# Sus scrofa MRTO4, Ribosome assembly factor mrt4

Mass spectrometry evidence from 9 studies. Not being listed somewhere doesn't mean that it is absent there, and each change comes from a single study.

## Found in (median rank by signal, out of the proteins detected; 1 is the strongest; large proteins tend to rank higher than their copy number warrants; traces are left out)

pancreatic ductal organoids — #1800 of 8300 (1 study)
anterior pituitary cells — #2000 of 6400 (1 study)
pancreas — #2100 of 6500 (2 studies, 1600 to 2600)
distal colon — #1500 of 3200 (1 study)
proximal colon — #1900 of 3500 (1 study)
liver — #2900 of 5600 (1 study)
granulosa cells — #2900 of 4300 (1 study)
lung — #4000 of 6100 (1 study)

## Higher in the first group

6 months vs 0 months old, small-body Lijiang pigs [longissimus dorsi muscle of small-body Lijiang pigs]: 3.2-fold (n=3)